== MIT1 (Transcriptional regulator MIT1) in Saccharomyces cerevisiae [P40002] ==

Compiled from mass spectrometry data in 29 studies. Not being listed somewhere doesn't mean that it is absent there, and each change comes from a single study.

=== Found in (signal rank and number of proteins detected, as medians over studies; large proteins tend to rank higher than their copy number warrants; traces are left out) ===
* cultured cells  no. 2200 of 3800 (23 studies, middle half 2000 to 2600)

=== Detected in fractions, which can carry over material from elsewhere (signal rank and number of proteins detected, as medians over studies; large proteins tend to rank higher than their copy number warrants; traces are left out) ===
* cultured cells, chromatin  no. 760 of 4000 (1 study)

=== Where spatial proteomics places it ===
* nucleus  yeast cells

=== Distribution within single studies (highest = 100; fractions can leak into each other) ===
* fractions of cultured cells: 1,000 g pellet 100, 24,000 g pellet 96, 12,000 g pellet 94, 6,000 g pellet 89, down to cytosol 10

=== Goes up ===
* 42 °C for 60 min vs 25 °C, Hsf1-depleted Msn2/4-deleted cells [Saccharomyces cerevisiae cells]: 3.3× (n=3)
* Hsf1 depletion with Msn2/Msn4 deletion vs wild type, at 37 °C for 60 min [Saccharomyces cerevisiae cells]: 2.3× (n=3)
* 42 °C for 30 min vs 25 °C, Hsf1-depleted Msn2/4-deleted cells [Saccharomyces cerevisiae anchor-away strain cells]: quantified only in Mutant 42C (n=3)
* Hsf1 depletion with Msn2/Msn4 deletion vs control strain, at 37 °C for 30 min [Saccharomyces cerevisiae anchor-away strain cells]: 2.8× (n=3)
* 37 °C vs 23 °C in wild type [mitochondria isolated from Saccharomyces cerevisiae YPH499 cells]: 1.9× (n=4)

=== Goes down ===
* tunicamycin (4 h) vs untreated [wild-type Saccharomyces cerevisiae cells grown in SCD medium]: 1.6× (n=4)
* 46 °C for 10 min vs 25 °C [soluble fraction of Saccharomyces cerevisiae cultures]: 3.3× (n=3)
* Zeocin vs untreated, in wild-type cells [chromatin fraction of alpha-factor G1-arrested Saccharomyces cerevisiae cells]: 1.9× (n=3)
* PAN3 deletion vs wild type [Saccharomyces cerevisiae cells]: quantified only in wild type (n=4)

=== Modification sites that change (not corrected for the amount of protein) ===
* S236 phosphorylation (P40002): nitrogen starvation vs exponential growth, wild type [Saccharomyces cerevisiae wild-type cells grown in synthetic dextrose complete medium]: 1.5× lower (n=6)
* S250 phosphorylation (P40002): nitrogen starvation vs exponential growth, wild type [Saccharomyces cerevisiae wild-type cells grown in synthetic dextrose complete medium]: 2× lower (n=6)
* T238 phosphorylation (P40002): nitrogen starvation vs exponential growth, wild type [Saccharomyces cerevisiae wild-type cells grown in synthetic dextrose complete medium]: 1.6× lower (n=6)